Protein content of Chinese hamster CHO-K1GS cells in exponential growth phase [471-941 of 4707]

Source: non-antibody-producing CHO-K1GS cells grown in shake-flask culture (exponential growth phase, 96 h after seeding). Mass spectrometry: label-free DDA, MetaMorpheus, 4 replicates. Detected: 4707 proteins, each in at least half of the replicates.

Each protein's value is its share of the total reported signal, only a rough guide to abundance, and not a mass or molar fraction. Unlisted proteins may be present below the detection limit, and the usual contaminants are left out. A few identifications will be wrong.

DNA (cytosine-5)-methyltransferase (I79_005894): 0.048%; Importin-5 (I79_000383): 0.048%; Nucleolar protein 10 (Nol10): 0.048%; Proteasome subunit beta (Psmb4): 0.048%; TAR DNA binding protein (Tardbp): 0.048%; Mitotic checkpoint protein BUB3 (I79_018864): 0.048%; RNA helicase (I79_019221): 0.048%; Small ribosomal subunit protein eS17 (I79_021541): 0.048%; Serine/arginine repetitive matrix protein 1 (I79_012084): 0.048%; Isocitrate dehydrogenase (Idh2): 0.047%; Eukaryotic translation initiation factor 2 subunit 2 (Eif2s2): 0.047%; 28S ribosomal protein S27, mitochondrial (Mrps27): 0.047%; Large ribosomal subunit protein uL11 (I79_014791): 0.047%; 60S ribosomal protein L7 (I79_015550): 0.047%; eIF5-mimic protein 1 (I79_015621): 0.047%; Exportin-1 (I79_022627): 0.047%; Beta-glucuronidase (I79_021884): 0.047%; RNA-binding protein 25 (I79_012288): 0.047%; Thioredoxin-dependent peroxide reductase, mitochondrial (Prdx3): 0.047%.
DNA replication licensing factor MCM5 (Mcm5): 0.047%; Elongation factor 1-beta (I79_008601): 0.047%; Coronin (Coro1c): 0.047%; Structural maintenance of chromosomes protein 3 (I79_023826): 0.047%; Regulator of chromosome condensation (Rcc1): 0.047%; Adenylyl cyclase-associated protein (Cap1): 0.047%; peptidylprolyl isomerase (Fkbp11): 0.047%; FACT complex subunit SSRP1 (Ssrp1): 0.047%; Splicing factor 3A subunit 3 (Sf3a3): 0.046%; Pumilio domain-containing protein KIAA0020-like (I79_022902): 0.046%; Enhancer of mRNA-decapping protein 4 (I79_011353): 0.046%; Gap junction protein (Gja1): 0.046%; Small ribosomal subunit protein mS29 (Dap3): 0.046%; ATP-dependent RNA helicase (Ddx10): 0.046%; Interleukin enhancer-binding factor 2 (I79_008061): 0.046%; 26S proteasome non-ATPase regulatory subunit 6 (Psmd6): 0.046%; Transmembrane 9 superfamily member (I79_009807): 0.046%; Septin-9 (I79_004785): 0.046%; Proteasome subunit alpha type-5 (I79_019395): 0.046%.
glutathione transferase (I79_024324): 0.046%; A kinase anchor protein 1, mitochondrial (I79_003961): 0.045%; Polyadenylate-binding protein 4 (I79_012213): 0.045%; Polypeptide N-acetylgalactosaminyltransferase (I79_011362): 0.045%; Leucyl-cystinyl aminopeptidase (I79_006172): 0.045%; ATP-dependent RNA helicase (Ddx24): 0.045%; Prostaglandin E synthase 3 (I79_013473): 0.045%; Insulin-degrading enzyme (I79_004954): 0.045%; Very long-chain specific acyl-CoA dehydrogenase, mitochondrial (Acadvl): 0.045%; Prostaglandin F2 receptor negative regulator (I79_006863): 0.045%; Transformation related protein 53 binding protein 1 (I79_003771): 0.045%; Cullin-associated NEDD8-dissociated protein 1 (I79_002670): 0.045%; Nodal modulator 1 (I79_020939): 0.045%; Vesicle-associated membrane protein-associated protein B (I79_002227): 0.045%; Translational activator GCN1 (I79_001227): 0.044%; Phenylalanine--tRNA ligase beta subunit (Farsb): 0.044%; Putative ATP-dependent RNA helicase DDX47 (I79_007653): 0.044%; Trifunctional purine biosynthetic protein adenosine-3 (Gart): 0.044%; Phosphoglycerate kinase (I79_015556): 0.044%.
Cortactin (Cttn): 0.044%; Pre-mRNA-processing-splicing factor 8 (I79_024092): 0.044%; Multidrug resistance-associated protein 4 (I79_000397): 0.043%; Insulin-like growth factor 2 mRNA-binding protein 2 (I79_011259): 0.043%; OCIA domain-containing protein 1 (Ociad1): 0.043%; receptor protein-tyrosine kinase (Epha2): 0.043%; Integrin alpha-V (I79_010178): 0.043%; NADH dehydrogenase [ubiquinone] 1 alpha subcomplex subunit 9, mitochondrial (Ndufa9): 0.043%; Vesicle-trafficking protein SEC22b (I79_012586): 0.043%; Nucleolar GTP-binding protein 2 (Gnl2): 0.043%; Cytosolic carboxypeptidase 2 (I79_002897): 0.043%; B-cell receptor-associated protein (Bcap31): 0.043%; CUG-BP-and ETR-3-like factor 1 (Celf1): 0.043%; Tyrosine-protein kinase BAZ1B (I79_007253): 0.043%; Splicing factor U2AF subunit (I79_016120): 0.042%; Mitochondrial-processing peptidase subunit beta (I79_008799): 0.042%; Polypeptide N-acetylgalactosaminyltransferase (I79_002304): 0.042%; SNW domain-containing protein 1 (Snw1): 0.042%; 182 kDa tankyrase-1-binding protein (I79_013464): 0.042%.
NAD(P)H-hydrate epimerase (I79_009597): 0.042%; Guanine nucleotide-binding protein G(S) subunit alpha isoforms XLas (I79_002218): 0.042%; Pyrroline-5-carboxylate reductase (Pycr2): 0.042%; Protein RER1 (Rer1): 0.042%; Trans-2,3-enoyl-CoA reductase (I79_008395): 0.041%; Large neutral amino acids transporter small subunit 1 (Slc7a5): 0.041%; succinate--CoA ligase (ADP-forming) (I79_016345): 0.041%; Alanine--tRNA ligase (Aars1): 0.041%; Torsin-1A-interacting protein 1 (Tor1aip1): 0.041%; Uncharacterized protein C20orf135-like (I79_009897): 0.041%; NADH dehydrogenase [ubiquinone] iron-sulfur protein 2, mitochondrial (Ndufs2): 0.041%; Metastasis-associated protein MTA1 (Mta1): 0.041%; DnaJ homolog subfamily C member 11 isoform X2 (Dnajc11): 0.041%; Endoplasmic reticulum resident protein ERp44 (I79_013434): 0.041%; DNA-binding protein A (I79_018880): 0.041%; Synaptic vesicle membrane protein VAT-1-like (I79_011747): 0.041%; RNA-binding protein 28 (I79_003120): 0.041%; Calcium-binding mitochondrial carrier protein Aralar2 (I79_007859): 0.041%; ATP-dependent RNA helicase DDX1 (I79_009344): 0.041%.
NADH dehydrogenase [ubiquinone] 1 alpha subcomplex subunit 8 (Ndufa8): 0.041%; Carnitine O-palmitoyltransferase 2, mitochondrial (Cpt2): 0.041%; THO complex subunit 4 (I79_002401): 0.041%; Actin-binding protein anillin (I79_016957): 0.04%; DnaJ homolog subfamily C member 10 (Dnajc10): 0.04%; Calcium-binding mitochondrial carrier protein SCaMC-1 (I79_021374): 0.04%; ATP-dependent Clp protease proteolytic subunit (Clpp): 0.04%; Ran-specific GTPase-activating protein (I79_009045): 0.04%; Superkiller viralicidic activity 2-like 2 (I79_010238): 0.04%; glutamine--tRNA ligase (Qars1): 0.04%; 7-dehydrocholesterol reductase (Dhcr7): 0.04%; Nuclear pore complex protein Nup214 (I79_021774): 0.04%; Nucleoporin NDC1 (Ndc1): 0.04%; Eukaryotic translation initiation factor 3 subunit D (EIF3D): 0.04%; Eukaryotic translation initiation factor 3 subunit E (I79_007550): 0.04%; Mitochondrial carnitine/acylcarnitine carrier protein (Slc25a20): 0.04%; Protein AHNAK2 (I79_004717): 0.04%; Transcription elongation factor spt6 (Supt6h): 0.039%; protein disulfide-isomerase (Creld1): 0.039%.
fatty acid amide hydrolase (Faah): 0.039%; Period circadian protein-like 1 (I79_002719): 0.039%; Propionyl-CoA carboxylase alpha chain, mitochondrial (I79_009813): 0.039%; Phosphatidylethanolamine-binding protein 1 (Pebp1): 0.039%; Ubiquitin carboxyl-terminal hydrolase (I79_000267): 0.039%; Nuclear pore complex protein Nup160 (I79_002900): 0.038%; proton-translocating NAD(P)(+) transhydrogenase (I79_012106): 0.038%; Eukaryotic translation initiation factor 3 subunit G (Eif3g): 0.038%; Signal recognition particle subunit SRP68 (I79_014347): 0.038%; Propionyl-CoA carboxylase beta chain, mitochondrial (I79_017193): 0.038%; Cytoskeleton-associated protein 5 (I79_002875): 0.038%; Eukaryotic translation initiation factor 3 subunit C (EIF3C): 0.038%; Rae1 protein homolog (Rae1): 0.038%; E3 ubiquitin-protein ligase UHRF (Uhrf1): 0.038%; Programmed cell death 6-interacting protein (I79_004454): 0.038%; Thioredoxin-related transmembrane protein 1 (Tmx1): 0.038%; Importin subunit alpha (Kpna2): 0.038%; Myosin light polypeptide 6 (Myl6): 0.038%; Minor histocompatibility antigen H13 (I79_008888): 0.038%.
Putative myosin light chain kinase 3 (H671_3g10061): 0.038%; Aminopeptidase (Erap1): 0.038%; Mitochondrial-processing peptidase subunit alpha (I79_019273): 0.038%; Mitochondrial import inner membrane translocase subunit TIM44 (I79_013539): 0.038%; Dyskerin pseudouridine synthase 1 (Dkc1): 0.037%; LAS1-like protein (Las1l): 0.037%; GTP-binding nuclear protein Ran (LOC100771164): 0.037%; Protein transport protein Sec61 subunit beta (Sec61b): 0.037%; Transcriptional regulator ATRX (I79_012480): 0.037%; NADH dehydrogenase [ubiquinone] 1 beta subcomplex subunit 10 (Ndufb10): 0.037%; Sodium/potassium-transporting ATPase subunit beta (I79_000753): 0.037%; Tetraspanin (I79_013522): 0.037%; Acyl-CoA thioesterase 9 (Acot9): 0.037%; Pyruvate carboxylase (Pc): 0.037%; 6-phosphofructokinase (I79_006852): 0.037%; Arp2/3 complex 34 kDa subunit (Arpc2): 0.037%; 14-3-3 protein zeta/delta (Ywhaz): 0.037%; 60S ribosomal protein L7a (I79_016844): 0.037%; Heme oxygenase (Hmox2): 0.037%.
Coatomer subunit gamma (Copg1): 0.037%; Acid ceramidase (Asah1): 0.037%; 26S proteasome non-ATPase regulatory subunit 14 (Psmd14): 0.037%; NADH dehydrogenase [ubiquinone] 1 alpha subcomplex subunit 10, mitochondrial (I79_005285): 0.036%; Dynein light chain (LOC100755794): 0.036%; Activity dependent neuroprotector homeobox (Adnp): 0.036%; Coatomer subunit gamma (I79_003155): 0.036%; Aldo-keto reductase family 1 member B1 (Akr1b1): 0.036%; Tetraspanin (Cd81): 0.036%; Serine/threonine-protein phosphatase 2A 65 kDa regulatory subunit A alpha isoform (I79_017545): 0.036%; Large ribosomal subunit protein P1 (LOC100751171): 0.036%; Coatomer subunit delta (Arcn1): 0.036%; Importin-7 (Ipo7): 0.036%; ATPase Asna1 (Get3): 0.036%; Ecm29 proteasome adaptor and scaffold (Ecpas): 0.036%; Inorganic pyrophosphatase (I79_006047): 0.036%; ATP synthase-coupling factor 6, mitochondrial (I79_011928): 0.036%; Double-stranded RNA-binding protein Staufen homolog 1 isoform X2 (Stau1): 0.036%; peptidylprolyl isomerase (Fkbp8): 0.036%.
Alpha-soluble NSF attachment protein (I79_017035): 0.036%; Glutathione peroxidase (Gpx8): 0.036%; Lanosterol 14-alpha demethylase (LOC100762189): 0.036%; Glycyl-tRNA synthetase (I79_010870): 0.036%; Probable RNA-binding protein 19 (Rbm19): 0.036%; Mitochondrial import inner membrane translocase subunit (Timm9): 0.036%; Pre-mRNA-splicing factor SYF1 (Xab2): 0.036%; cathepsin X (ctsz): 0.035%; Rab GDP dissociation inhibitor (Gdi2): 0.035%; protein-tyrosine-phosphatase (I79_009089): 0.035%; Voltage-dependent anion-selective channel protein 3 (I79_010092): 0.035%; Paired amphipathic helix protein Sin3a (Sin3a): 0.035%; Methylmalonyl-CoA mutase, mitochondrial (I79_019024): 0.035%; Microsomal glutathione S-transferase 3 (Mgst3): 0.035%; 3-hydroxyisobutyrate dehydrogenase (I79_008461): 0.035%; Serine and arginine rich splicing factor 5 (Srsf5): 0.035%; WD repeat-containing protein 43 (I79_002005): 0.035%; Nucleoporin p54 (I79_021582): 0.035%; Endonuclease domain-containing 1 protein (I79_006265): 0.035%.
Interferon-inducible protein (I79_021796): 0.035%; Mitochondrial dicarboxylate carrier (Slc25a10): 0.035%; NPC intracellular cholesterol transporter 2 (Npc2): 0.035%; Sister chromatid cohesion protein PDS5-like B (I79_011831): 0.035%; 26S proteasome regulatory subunit 6B (I79_012389): 0.035%; Nodal modulator 1 (I79_017353): 0.035%; UDP-glucose 6-dehydrogenase (I79_025636): 0.035%; Cytochrome c oxidase subunit 4 (LOC100770670): 0.035%; Poly(U)-binding-splicing factor PUF60 (I79_015378): 0.035%; TAR DNA-binding protein 43 (I79_018871): 0.034%; NMDA receptor-regulated protein 1 (I79_007540): 0.034%; Emerin (I79_021028): 0.034%; Golgi apparatus protein 1 (I79_017870): 0.034%; Adenosylhomocysteinase (Ahcy): 0.034%; PEST proteolytic signal-containing nuclear protein (I79_013801): 0.034%; Paraspeckle component 1 (Pspc1): 0.034%; Developmentally-regulated GTP-binding protein 1 (I79_017418): 0.034%; Protein canopy-like 3 (I79_013326): 0.034%; 60S ribosomal protein L19 (I79_020002): 0.034%.
Actin-related protein 2/3 complex subunit (Arpc1b): 0.034%; Sulfurtransferase (I79_023362): 0.034%; Telomere-associated protein RIF1 (I79_021848): 0.034%; Putative heterogeneous nuclear ribonucleoprotein A1-like protein 3 (I79_022927): 0.034%; Transmembrane emp24 domain-containing protein 9 (I79_003886): 0.034%; Small ribosomal subunit protein uS12 (Rps23): 0.034%; ATP-binding cassette sub-family D member 3 (I79_023932): 0.034%; ADP-ribosylation factor (Arf4): 0.034%; RNA-binding protein with serine-rich domain 1 (I79_017721): 0.034%; Ras-related C3 botulinum toxin substrate 1 (I79_001650): 0.033%; Dolichyl-diphosphooligosaccharide--protein glycosyltransferase subunit STT3A (Stt3a): 0.033%; Pre-mRNA processing factor 4 (Prpf4): 0.033%; Calcyclin-binding protein (Cacybp): 0.033%; Protein phosphatase 2 scaffold subunit Abeta (Ppp2r1b): 0.033%; Brain-specific angiogenesis inhibitor 1-associated protein 2 (I79_002368): 0.033%; Single-stranded DNA-binding protein (Ssbp1): 0.033%; U4/U6 small nuclear ribonucleoprotein Prp3 (Prpf3): 0.033%; U1 small nuclear ribonucleoprotein A (I79_012406): 0.033%; Transcription elongation factor SPT5 (I79_010783): 0.033%.
Short-chain specific acyl-CoA dehydrogenase, mitochondrial (Acads): 0.033%; Squamous cell carcinoma antigen recognized by T-cells 3 (I79_014984): 0.033%; G3BP stress granule assembly factor 2 (G3bp2): 0.033%; KDEL motif-containing protein 2 (I79_009411): 0.033%; Calcium-transporting ATPase (I79_019518): 0.033%; Melanoma inhibitory activity protein 3 (I79_000063): 0.033%; Protein S100-A13 (S100a13): 0.033%; Dihydrolipoyl dehydrogenase (Dld): 0.033%; tRNA (uracil(54)-C(5))-methyltransferase (Trmt2a): 0.033%; Polynucleotide phosphorylase 1 (I79_010933): 0.032%; Small ribosomal subunit protein eS6 (I79_025249): 0.032%; Pre-mRNA-processing factor 40-like A (I79_021853): 0.032%; Huntingtin-interacting protein 1 (I79_007259): 0.032%; Serine/threonine-protein phosphatase PGAM5, mitochondrial (I79_008141): 0.032%; Cytochrome c1, heme protein, mitochondrial (I79_015367): 0.032%; Very-long-chain 3-oxoacyl-CoA reductase (Hsd17b12): 0.032%; Succinate--CoA ligase (SUCLG1): 0.032%; Malectin (I79_010324): 0.032%; HECT-type E3 ubiquitin transferase (I79_006430): 0.032%.
Pre-mRNA-processing-splicing factor 8 (I79_025983): 0.032%; Protein ELYS (I79_006372): 0.032%; AP-2 complex subunit mu (Ap2m1): 0.032%; Crooked neck pre-mRNA splicing factor 1 (Crnkl1): 0.032%; Isocitrate dehydrogenase (Idh3g): 0.031%; Acyl-coenzyme A oxidase (I79_014341): 0.031%; Erlin (Erlin2): 0.031%; HECT-type E3 ubiquitin transferase (I79_000157): 0.031%; AP-2 complex subunit alpha (Ap2a2): 0.031%; ATP synthase subunit f, mitochondrial (I79_017884): 0.031%; Transcription factor BTF3 (I79_016847): 0.031%; Mitochondrial glutamate carrier 1 (Slc25a22): 0.031%; Hsc70-interacting protein (I79_018582): 0.031%; Acylglycerol kinase, mitochondrial (Agk): 0.031%; Tapasin (I79_019241): 0.031%; Cathepsin B (Ctsb): 0.031%; ATP binding cassette subfamily E member 1 (Abce1): 0.031%; Nuclear pore complex protein Nup133 (I79_002308): 0.031%; Transducin beta-like protein 3 (I79_007957): 0.031%.
Hsp90 co-chaperone Cdc37 (Cdc37): 0.031%; BOS complex subunit NCLN (I79_013824): 0.031%; GMP synthase (glutamine-hydrolyzing) (I79_004230): 0.031%; Na(+)/H(+) exchange regulatory cofactor NHE-RF (Slc9a3r1): 0.031%; PDZ and LIM domain protein 7 (I79_003892): 0.031%; Eukaryotic translation initiation factor 3 subunit F (EIF3F): 0.031%; 28S ribosomal protein S9, mitochondrial (Mrps9): 0.031%; TPX2 microtubule nucleation factor (Tpx2): 0.031%; E3 ubiquitin-protein ligase (Trip12): 0.031%; FUN14 domain-containing protein 2 (Fundc2): 0.031%; YLP motif-containing protein 1 (I79_020077): 0.031%; Ribosomal RNA processing 9, U3 small nucleolar RNA binding protein (Rrp9): 0.031%; Squalene synthase (Fdft1): 0.03%; Large ribosomal subunit protein uL14 (Rpl23): 0.03%; Peptidyl-prolyl cis-trans isomerase (Ppif): 0.03%; Epoxide hydrolase 1 (I79_017017): 0.03%; Histone H2A (LOC100757539): 0.03%; Tropomodulin-3 (I79_000124): 0.03%; 60S ribosomal protein L37a (Rpl37a): 0.03%.
Signal recognition particle subunit SRP72 (I79_022536): 0.03%; RNA helicase (I79_006061): 0.03%; Coronin (Coro1b): 0.03%; 26S proteasome non-ATPase regulatory subunit 12 (Psmd12): 0.03%; Alpha-1,4 glucan phosphorylase (I79_006118): 0.03%; HEAT repeat-containing protein 1 (I79_015294): 0.03%; 26S proteasome non-ATPase regulatory subunit 11 (I79_001065): 0.03%; RAB2B, member RAS oncogene family (Rab2b): 0.03%; Nuclear pore complex protein Nup155 (I79_010957): 0.03%; Golgin subfamily A member 5 (Golga5): 0.03%; Dystroglycan 1 (I79_006654): 0.03%; Transducin beta-like protein 2 (Tbl2): 0.03%; NF-kappa-B inhibitor-like protein 2 (I79_004459): 0.03%; 26S protease regulatory subunit S10B (I79_019105): 0.03%; 28 kDa heat- and acid-stable phosphoprotein (Pdap1): 0.03%; protein deglycase (Park7): 0.03%; Eukaryotic translation initiation factor 5B (I79_010118): 0.03%; 26S proteasome regulatory subunit 8 (I79_008315): 0.03%; DAZ-associated protein 1 (I79_009232): 0.03%.
Short/branched chain specific acyl-CoA dehydrogenase, mitochondrial (I79_018861): 0.03%; Proteasome subunit beta (Psmb5): 0.029%; Histone-binding protein RBBP4 (I79_006900): 0.029%; Hexokinase-1 (I79_022931): 0.029%; Far upstream element-binding protein 1 (I79_001831): 0.029%; AP-1 complex subunit beta-1 (I79_012511): 0.029%; long-chain-fatty-acid--CoA ligase (I79_024205): 0.029%; Coiled-coil-helix-coiled-coil-helix domain containing 3 (Chchd3): 0.029%; Cytoskeleton-associated protein 2 (I79_010080): 0.029%; SWI/SNF complex subunit SMARCC1 (I79_011288): 0.029%; Histone-binding protein RBBP7 (LOC100752761): 0.029%; Phenylalanine--tRNA ligase alpha subunit (Farsa): 0.029%; Scaffold attachment factor B1 (I79_008200): 0.029%; Integrin alpha-5 (I79_019036): 0.029%; MAGUK p55 subfamily member 6 (I79_004425): 0.029%; Sister chromatid cohesion protein PDS5-like A (I79_020976): 0.029%; 60S ribosomal protein L32 (LOC100768894): 0.029%; Polymerase delta-interacting protein 3 (I79_016821): 0.029%; Catenin delta-1 (Ctnnd1): 0.029%.
Sterol-4-alpha-carboxylate 3-dehydrogenase, decarboxylating (I79_023056): 0.029%; Nesprin-3 (Syne3): 0.029%; Beta-catenin-like protein 1 (Ctnnbl1): 0.029%; DNA-directed RNA polymerase (I79_009193): 0.029%; Hydroxysteroid dehydrogenase-like protein 2 (I79_012714): 0.029%; Microsomal glutathione S-transferase 1 (Mgst1): 0.029%; acetyl-CoA C-acetyltransferase (LOC100760000): 0.029%; Carnitine O-palmitoyltransferase 1, liver isoform (I79_018654): 0.029%; Protein ERGIC-53 (I79_014598): 0.029%; Solute carrier family 2, facilitated glucose transporter member 9 (I79_002071): 0.028%; Barrier-to-autointegration factor (Banf1): 0.028%; Protein arginine methyltransferase NDUFAF7 (Ndufaf7): 0.028%; Ribosome biogenesis protein WDR12 (Wdr12): 0.028%; Acetyl-CoA carboxylase 1 (I79_006999): 0.028%; Malic enzyme (Me2): 0.028%; Transaldolase (Taldo1): 0.028%; Nuclear RNA export factor 1 (H671_3g9643): 0.028%; G-protein coupled receptor 98 (I79_011453): 0.028%; Zinc finger CCCH domain-containing protein 14 (Zc3h14): 0.028%.
Sphingomyelin phosphodiesterase 4 (Smpd4): 0.028%; Serine/threonine-protein phosphatase 1 regulatory subunit 10 (I79_013162): 0.028%; Prolow-density lipoprotein receptor-related protein 1 (I79_015182): 0.028%; Voltage-dependent calcium channel subunit alpha-2/delta-1 (H671_1g1127): 0.028%; Zinc finger RNA-binding protein (I79_010531): 0.028%; Lysosomal alpha-glucosidase (Gaa): 0.028%; Inositol 1,4,5-trisphosphate receptor (I79_004653): 0.028%; 28S ribosomal protein S22, mitochondrial (Mrps22): 0.028%; ABC-type antigen peptide transporter (I79_013187): 0.028%; Elongation factor Ts, mitochondrial (Tsfm): 0.028%; Mitochondrial import inner membrane translocase subunit (I79_016102): 0.028%; Small ribosomal subunit protein eS27 (I79_008044): 0.027%; Alpha-actinin-4 (I79_010752): 0.027%; Pantetheinase (Vnn1): 0.027%; Small ribosomal subunit protein uS7m (I79_000928): 0.027%; Lipoprotein lipase (I79_006077): 0.027%; Dolichyl-diphosphooligosaccharide--protein glycosyltransferase subunit 2 (I79_002617): 0.027%; RNA-binding protein 10 (I79_004977): 0.027%; Vesicle-associated membrane protein-associated protein A (I79_016331): 0.027%.
Glycylpeptide N-tetradecanoyltransferase 1 (I79_011612): 0.027%; Enhancer of rudimentary homolog (I79_004052): 0.027%; ATP synthase subunit e, mitochondrial (Atp5me): 0.027%; AP-2 complex subunit beta (I79_019782): 0.027%; F-actin-capping protein subunit beta (I79_014432): 0.027%; Nuclear fragile X mental retardation-interacting protein 2 (I79_023986): 0.027%; Septin (I79_021290): 0.027%; Chloride intracellular channel protein (Clic1): 0.027%; coproporphyrinogen oxidase (I79_018121): 0.027%; Methionine--tRNA ligase, cytoplasmic (Mars1): 0.027%; 3-hydroxyacyl-CoA dehydrogenase (I79_017834): 0.027%; WD40 repeat-containing protein SMU1 (I79_019992): 0.027%; 26S proteasome non-ATPase regulatory subunit 4 (Psmd4): 0.027%; Small nuclear ribonucleoprotein Sm D2 (SNRPD2): 0.027%; Pre-B-cell leukemia transcription factor-interacting protein 1 (I79_008020): 0.027%; Serine/threonine-protein kinase WNK2 (I79_001340): 0.027%; Protein MIX23 (Ccdc58): 0.027%; TBC1 domain family member 20 (I79_020027): 0.027%; Plasminogen activator inhibitor 1 RNA-binding protein (I79_018995): 0.027%.
Mitotic spindle assembly checkpoint protein MAD1 (I79_001695): 0.027%; Sec1 family domain-containing protein 1 (I79_005199): 0.027%; non-specific serine/threonine protein kinase (Vrk1): 0.027%; DNA-directed RNA polymerase subunit beta (I79_020018): 0.027%; ABC-type antigen peptide transporter (Tap2): 0.027%; Protein disulfide-isomerase A5 (I79_000667): 0.027%; Triosephosphate isomerase (I79_017439): 0.027%; Myosin-Ic (I79_014182): 0.026%; GPI transamidase component PIG-S (Pigs): 0.026%; Metastasis-associated protein MTA2 (Mta2): 0.026%; FAS-associated factor 2 (I79_003917): 0.026%; Transmembrane emp24 domain-containing protein 10 (I79_009427): 0.026%; Non-muscle caldesmon (I79_016939): 0.026%; 40S ribosomal protein S21 (Rps21): 0.026%; Protein-glutamine gamma-glutamyltransferase 2 (Tgm2): 0.026%; Stromal interaction molecule 1 (Stim1): 0.026%; Spectrin alpha chain, brain (I79_020387): 0.026%; Ubiquitin carboxyl-terminal hydrolase (Uchl5): 0.026%; Eukaryotic translation initiation factor 2A (Eif2a): 0.026%.
RNA helicase (Ddx56): 0.026%; Multifunctional fusion protein (I79_020042): 0.026%; ATP-dependent Clp protease ATP-binding subunit clpX-like, mitochondrial (I79_014760): 0.026%; Cleavage and polyadenylation specificity factor subunit 6 (I79_002686): 0.026%; Activator of 90 kDa heat shock protein ATPase homolog 1 isoform X1 (Ahsa1): 0.026%; procollagen-proline 3-dioxygenase (I79_000857): 0.026%; Neurolysin, mitochondrial (Nln): 0.026%; G-rich sequence factor 1 (I79_018295): 0.026%; U3 small nucleolar RNA-associated protein 14-like A (I79_004966): 0.026%; Talin-1 (I79_012132): 0.026%; Angiopoietin-4 (I79_006102): 0.026%; Cytochrome c oxidase subunit 6B1 (I79_012801): 0.026%; Eukaryotic translation initiation factor 6 (Eif6): 0.026%; 4-trimethylaminobutyraldehyde dehydrogenase (I79_012757): 0.026%; SRP receptor subunit alpha (Srpra): 0.026%; Small nuclear ribonucleoprotein Sm D3 (I79_015922): 0.026%; Radixin (Rdx): 0.026%; Pyridoxal-dependent decarboxylase domain-containing protein 1 (Pdxdc1): 0.026%; DnaJ-like subfamily A member 3, mitochondrial (I79_013695): 0.026%.
Nucleoside diphosphate kinase (LOC100765627): 0.026%; WD repeat domain 5 (Wdr5): 0.026%; Ubiquitin-conjugating enzyme E2 D3 (LOC100760666): 0.026%; 40S ribosomal protein S27 (LOC100752901): 0.025%; Chloride channel CLIC-like protein 1 (Clcc1): 0.025%; Aladin (Aaas): 0.025%; Beta-hexosaminidase (I79_015800): 0.025%; Phospholipase B-like (Plbd2): 0.025%; Aldo-keto reductase family 1 member A1 (Akr1a1): 0.025%; Inositol 1,4,5-trisphosphate receptor type 3 (I79_019230): 0.025%; High mobility group protein B2 (I79_011363): 0.025%; Lysophospholipid acyltransferase 5 (I79_001429): 0.025%; Nucleolar complex protein 2 homolog (Noc2l): 0.025%; Dipeptidyl peptidase 2 (Dpp7): 0.025%; ATP synthase subunit b (I79_023568): 0.025%; Tubulin tyrosine ligase like 12 (Ttll12): 0.025%; Splicing factor 45 (Rbm17): 0.025%; RNA polymerase II-associated factor 1 homolog (I79_010774): 0.025%; RNA transcription, translation and transport factor protein (I79_020563): 0.025%.
NADH dehydrogenase [ubiquinone] iron-sulfur protein 3, mitochondrial (Ndufs3): 0.025%; Myeloid derived growth factor (Mydgf): 0.025%; Hepatoma-derived growth factor (I79_009588): 0.025%; protein disulfide-isomerase (I79_021203): 0.025%; Acyl-CoA-binding domain-containing protein 5 (I79_014051): 0.025%; Translocation protein SEC63-like (I79_002493): 0.025%; Heat shock cognate 71 kDa protein (I79_021698): 0.025%; Calponin (I79_018128): 0.025%; GRB10-interacting GYF protein 2 isoform X1 (Gigyf2): 0.025%; Carboxypeptidase (I79_006816): 0.025%; Integrin beta (I79_000655): 0.025%; Protein C16orf88-like (I79_021510): 0.025%; PDZ and LIM domain 1 (Pdlim1): 0.025%; Caseinolytic peptidase B protein-like (I79_021501): 0.025%; Mitofusin-2 (Mfn2): 0.024%; 60S ribosomal protein L7 (I79_003068): 0.024%; Valine--tRNA ligase (I79_016450): 0.024%; Methionine--tRNA ligase, mitochondrial (Mars2): 0.024%; Protein phosphatase 1 regulatory subunit (I79_016312): 0.024%.
Cell division control protein 42 homolog (Cdc42): 0.024%; General vesicular transport factor p115 (I79_020190): 0.024%; Ribonucleoprotein PTB-binding 1 (I79_005885): 0.024%; Sulfurtransferase (I79_023361): 0.024%; Protein lin-7 homolog (Lin7c): 0.024%; Golgin subfamily B member 1 (I79_007444): 0.024%; Eukaryotic translation initiation factor 4B (Eif4b): 0.024%; Autoimmune regulator (I79_006854): 0.024%; Kinesin-like protein (I79_004896): 0.024%; Ubiquitin carboxyl-terminal hydrolase (Usp5): 0.024%; Epidermal growth factor receptor kinase substrate 8 (Eps8): 0.024%; Thimet oligopeptidase (I79_013857): 0.024%; AT-rich interactive domain-containing protein 1A (I79_016195): 0.024%; Syntaxin-12 (Stx12): 0.024%; RNA helicase (H671_3g8826): 0.024%.